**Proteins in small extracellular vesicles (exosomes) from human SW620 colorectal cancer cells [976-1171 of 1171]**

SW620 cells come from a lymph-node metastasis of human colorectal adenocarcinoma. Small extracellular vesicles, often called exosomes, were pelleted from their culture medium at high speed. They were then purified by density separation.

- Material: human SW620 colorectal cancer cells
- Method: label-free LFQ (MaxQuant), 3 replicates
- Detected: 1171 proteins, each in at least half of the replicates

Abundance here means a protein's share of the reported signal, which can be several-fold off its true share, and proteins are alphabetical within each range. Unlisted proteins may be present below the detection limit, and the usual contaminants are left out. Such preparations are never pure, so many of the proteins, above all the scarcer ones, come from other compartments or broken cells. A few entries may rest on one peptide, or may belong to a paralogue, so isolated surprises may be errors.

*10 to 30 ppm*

| Gene | Name |
| --- | --- |
| AASDHPPT | L-aminoadipate-semialdehyde dehydrogenase-phosphopantetheinyl transferase |
| ABCF2 | ATP-binding cassette sub-family F member 2 |
| ACYP1 | Acylphosphatase (EC 3.6.1.7) |
| ADI1 | Acireductone dioxygenase |
| AIP | AH receptor-interacting protein |
| AKAP12 | A-kinase anchor protein 12 |
| ANXA1 | Annexin A1 |
| ARAP1 | Arf-GAP with Rho-GAP domain, ANK repeat and PH domain-containing protein 1 |
| ARHGAP1 | Rho GTPase-activating protein 1 |
| ASAP1 | Arf-GAP with SH3 domain, ANK repeat and PH domain-containing protein 1 |
| ATP11C | Phospholipid-transporting ATPase IG |
| CBFB | Core-binding factor subunit beta |
| CCM2 | Cerebral cavernous malformations 2 protein |
| CDK16 | Cyclin-dependent kinase 16 |
| CDK6 | Cyclin-dependent kinase 6 |
| CDV3 | Protein CDV3 homolog |
| CHMP1A | Charged multivesicular body protein 1a |
| CHMP3 | Charged multivesicular body protein 3 |
| CKAP5 | Cytoskeleton-associated protein 5 |
| CLNS1A | Methylosome subunit pICln |
| CMTM6 | CKLF-like MARVEL transmembrane domain-containing protein 6 |
| CNNM3 | Metal transporter CNNM3 |
| CNNM4 | Metal transporter CNNM4 |
| COPB2 | Coatomer subunit beta' |
| COPE | Coatomer subunit epsilon |
| COPG1 | Coatomer subunit gamma-1 |
| COPZ1 | Coatomer subunit zeta-1 |
| CSNK2A2 | Casein kinase II subunit alpha' |
| CTDSPL | CTD small phosphatase-like protein |
| CTPS1 | CTP synthase 1 |
| CYCS | Cytochrome c |
| DAB2IP | Disabled homolog 2-interacting protein |
| DCTN2 | Dynactin subunit 2 |
| DCTPP1 | dCTP pyrophosphatase 1 |
| DDX1 | ATP-dependent RNA helicase DDX1 |
| DIAPH1 | Protein diaphanous homolog 1 |
| DIS3 | Exosome complex exonuclease RRP44 |
| DOCK1 | Dedicator of cytokinesis protein 1 |
| DOCK5 | Dedicator of cytokinesis protein 5 |
| EDF1 | Endothelial differentiation-related factor 1 |
| EHBP1L1 | EH domain-binding protein 1-like protein 1 |
| EIF1AX | Eukaryotic translation initiation factor 1A, X-chromosomal |
| EIF2S1 | Eukaryotic translation initiation factor 2 subunit 1 |
| EIF3B | Eukaryotic translation initiation factor 3 subunit B |
| EIF3E | Eukaryotic translation initiation factor 3 subunit E |
| EIF3F | Eukaryotic translation initiation factor 3 subunit F |
| EIF3L | Eukaryotic translation initiation factor 3 subunit L |
| EIF3M | Eukaryotic translation initiation factor 3 subunit M |
| EIF4A2 | Eukaryotic initiation factor 4A-II |
| ENOPH1 | Enolase-phosphatase E1 |
| EPRS1 | Bifunctional glutamate/proline--tRNA ligase |
| EXOC6 | Exocyst complex component |
| FAU | 40S ribosomal protein S30 |
| FGFR4 | Fibroblast growth factor receptor 4 |
| FRMD8 | FERM domain-containing protein 8 |
| GABARAPL2 | Gamma-aminobutyric acid receptor-associated protein-like 2 |
| GCN1 | Stalled ribosome sensor GCN1 |
| GRK6 | Protein-serine/threonine kinase (EC 2.7.11.-) |
| HEBP2 | Heme-binding protein 2 |
| HLA-C | HLA class I histocompatibility antigen, C alpha chain |
| HMGCS1 | Hydroxymethylglutaryl-CoA synthase, cytoplasmic |
| HNRNPF | Heterogeneous nuclear ribonucleoprotein F |
| HPCAL1 | Hippocalcin-like protein 1 |
| ICAM1 | Intercellular adhesion molecule 1 |
| IDE | Insulin-degrading enzyme |
| IDI1 | Isopentenyl-diphosphate Delta-isomerase 1 |
| IPO4 | Importin-4 |
| IRS2 | Insulin receptor substrate 2 |
| ISG15 | Ubiquitin-like protein ISG15 |
| ITGA3 | Integrin alpha-3 |
| KARS1 | Lysine--tRNA ligase |
| KEAP1 | Kelch-like ECH-associated protein 1 |
| LACTB2 | Endoribonuclease LACTB2 |
| LANCL2 | LanC-like protein 2 |
| LIME1 | Lck-interacting transmembrane adapter 1 |
| LSM1 | U6 snRNA-associated Sm-like protein LSm1 |
| MACROD1 | ADP-ribose glycohydrolase MACROD1 |
| MAP2K2 | Dual specificity mitogen-activated protein kinase kinase 2 |
| MARK3 | MAP/microtubule affinity-regulating kinase 3 |
| MLST8 | Target of rapamycin complex subunit LST8 |
| NACA | Nascent polypeptide-associated complex subunit alpha |
| NARS1 | Asparagine--tRNA ligase, cytoplasmic |
| NECTIN1 | Nectin-1 |
| NEU3 | Sialidase-3 |
| NSF | Vesicle-fusing ATPase |
| PAIP1 | Polyadenylate-binding protein-interacting protein 1 |
| PAK1 | Serine/threonine-protein kinase PAK 1 |
| PBDC1 | Protein PBDC1 |
| PDIA3 | Protein disulfide-isomerase A3 |
| PEPD | Xaa-Pro dipeptidase |
| PGM1 | Phosphoglucomutase-1 |
| PHACTR4 | Phosphatase and actin regulator 4 |
| PI4KA | Phosphatidylinositol 4-kinase alpha |
| PICALM | Phosphatidylinositol-binding clathrin assembly protein |
| PIP4K2A | Phosphatidylinositol 5-phosphate 4-kinase type-2 alpha |
| PLPBP | Pyridoxal phosphate homeostasis protein |
| PPME1 | Protein phosphatase methylesterase 1 |
| PRKAG1 | 5'-AMP-activated protein kinase subunit gamma-1 |
| PRNP | Major prion protein |
| PRPF8 | Pre-mRNA-processing-splicing factor 8 |
| PSMA4 | Proteasome subunit alpha type (EC 3.4.25.1) |
| PSMB3 | Proteasome subunit beta type-3 |
| PSMB6 | Proteasome subunit beta type-6 |
| PSMC3 | 26S proteasome regulatory subunit 6A |
| PSMC4 | 26S proteasome regulatory subunit 6B |
| PSMD5 | 26S proteasome non-ATPase regulatory subunit 5 |
| PTPN11 | Tyrosine-protein phosphatase non-receptor type 11 |
| RAB20 | Ras-related protein Rab-20 |
| RAB8B | Ras-related protein Rab-8B |
| RASA1 | Ras GTPase-activating protein 1 |
| RBX1 | E3 ubiquitin-protein ligase RBX1 |
| RPL10 | 60S ribosomal protein L10 |
| RPL13 | Large ribosomal subunit protein eL13 |
| RPL13A | Large ribosomal subunit protein uL13 |
| RPL27A | Large ribosomal subunit protein uL15 |
| RPL3 | Large ribosomal subunit protein uL3 |
| RPL35A | Large ribosomal subunit protein eL33 |
| RPL5 | Large ribosomal subunit protein uL18 |
| RPL8 | Large ribosomal subunit protein uL2 |
| RPL9 | Large ribosomal subunit protein uL6 |
| RPS12 | Small ribosomal subunit protein eS12 |
| RPS15A | Small ribosomal subunit protein uS8 |
| RPS25 | Small ribosomal subunit protein eS25 |
| RPS6KA1 | Ribosomal protein S6 kinase (EC 2.7.11.1) |
| RRM2 | Ribonucleoside-diphosphate reductase subunit M2 |
| SCRN1 | Secernin-1 |
| SEC23B | Protein transport protein Sec23B |
| SERINC1 | Serine incorporator 1 |
| SF3B1 | Splicing factor 3B subunit 1 |
| SLC31A1 | High affinity copper uptake protein 1 |
| SLC43A3 | Solute carrier family 43 member 3 |
| SNX3 | Sorting nexin-3 |
| SORBS2 | Sorbin and SH3 domain-containing protein 2 |
| SRSF1 | Serine/arginine-rich-splicing factor 1 (Splicing factor, arginine/serine-rich 1 (Splicing factor 2, alternate splicing factor), isoform CRA_g) |
| STX7 | Syntaxin-7 |
| TAOK2 | Serine/threonine-protein kinase TAO2 |
| TBC1D10A | TBC1 domain family member 10A (TBC1 domain family, member 10A, isoform CRA_e) |
| TGFBR2 | TGF-beta receptor type-2 |
| TMED10 | Transmembrane emp24 domain-containing protein 10 |
| TNPO3 | Transportin-3 |
| TPD52 | Tumor protein D52 |
| TPP2 | Tripeptidyl-peptidase 2 |
| TRAPPC3 | Trafficking protein particle complex subunit 3 |
| TRIO | Triple functional domain protein |
| TRMT112 | Multifunctional methyltransferase subunit TRM112-like protein |
| TSPAN1 | Tetraspanin-1 |
| TTLL12 | Tubulin--tyrosine ligase-like protein 12 |
| UBE2I | SUMO-conjugating enzyme UBC9 |
| UBE2M | NEDD8-conjugating enzyme Ubc12 |
| ULBP3 | UL16-binding protein 3 |
| USP12 | Ubiquitin carboxyl-terminal hydrolase 12 |
| USP14 | Ubiquitin carboxyl-terminal hydrolase 14 |
| VAMP5 | Vesicle-associated membrane protein 5 |
| VARS1 | Valine--tRNA ligase |
| WBP2 | WW domain-binding protein 2 |
| XPO7 | Exportin-7 |
| YBX1 | Y-box-binding protein 1 |

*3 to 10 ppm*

| Gene name | Protein name |
| --- | --- |
| AACS | Acetoacetyl-CoA synthetase |
| ATP7A | Copper-transporting ATPase 1 |
| ATRN | Attractin |
| BMPR1A | Bone morphogenetic protein receptor type-1A |
| CAPN5 | Calpain-5 |
| CD99 | CD99 antigen |
| CNOT1 | CCR4-NOT transcription complex subunit 1 |
| CNOT9 | CCR4-NOT transcription complex subunit 9 |
| DDOST | Dolichyl-diphosphooligosaccharide--protein glycosyltransferase 48 kDa subunit |
| ECE1 | Endothelin-converting enzyme 1 (cDNA FLJ59212, highly similar to Endothelin-converting enzyme 1 (EC 3.4.24.71)) |
| EIF3A | Eukaryotic translation initiation factor 3 subunit A |
| EIF4B | Eukaryotic translation initiation factor 4B |
| ENAH | Protein enabled homolog |
| EPB41L4B | Band 4.1-like protein 4B |
| ETFB | Electron transfer flavoprotein subunit beta |
| GJB1 | Gap junction beta-1 protein |
| HYOU1 | Hypoxia up-regulated protein 1 |
| IGSF3 | Immunoglobulin superfamily member 3 |
| KIF4A | Chromosome-associated kinesin KIF4A |
| LSM3 | U6 snRNA-associated Sm-like protein LSm3 |
| MON2 | Protein MON2 homolog |
| NCKIPSD | NCK-interacting protein with SH3 domain |
| PHLDA2 | Pleckstrin homology-like domain family A member 2 |
| PLK1 | Serine/threonine-protein kinase PLK1 |
| PPIH | Peptidyl-prolyl cis-trans isomerase (PPIase) (EC 5.2.1.8) |
| PSMC5 | 26S proteasome regulatory subunit 8 |
| PSMD11 | 26S proteasome non-ATPase regulatory subunit 11 |
| PSMG1 | Proteasome assembly chaperone 1 |
| RBBP4 | Histone-binding protein RBBP4 |
| RNPEP | Aminopeptidase B |
| RPL15 | Large ribosomal subunit protein eL15 |
| RPL30 | 60S ribosomal protein L30 |
| RPL35 | Large ribosomal subunit protein uL29 |
| RPS23 | Small ribosomal subunit protein uS12 |
| TNS4 | Tensin-4 |
| UBR4 | E3 ubiquitin-protein ligase UBR4 |
| UNC45A | Protein unc-45 homolog A |
| USO1 | General vesicular transport factor p115 |
| VPS45 | Vacuolar protein sorting-associated protein 45 |